## Proteus mirabilis pncB – Nicotinate phosphoribosyltransferase

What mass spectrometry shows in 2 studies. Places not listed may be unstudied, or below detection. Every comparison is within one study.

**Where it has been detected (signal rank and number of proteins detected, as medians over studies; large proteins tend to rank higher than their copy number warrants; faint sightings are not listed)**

  cultured cells | no. 630 of 1700 (1 study)
  biofilm (Proteus mirabilis with Escherichia coli) | no. 2600 of 5300 (1 study)
  biofilm (Proteus mirabilis with Enterococcus faecalis) | no. 2600 of 5000 (1 study)
  biofilm (Proteus mirabilis with Escherichia coli with Enterococcus faecalis) | no. 2900 of 5700 (1 study)